metA (Homoserine O-succinyltransferase), Escherichia coli

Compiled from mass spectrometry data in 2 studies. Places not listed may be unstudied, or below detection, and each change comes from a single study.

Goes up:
  recA deletion vs wild type, both treated with ciprofloxacin [Escherichia coli clinical isolate FI14 cultures in LB medium]: 2.9x (n=6)
  evolved K4Me2 vs K4e parental strain, during mevalonate production [engineered formatotrophic Escherichia coli K4 strains carrying the mevalonate pathway plasmid]: 4x (n=4)
  evolved K4Me2 vs K4e parental strain [engineered formatotrophic Escherichia coli K4 strains]: 1.6x (n=3)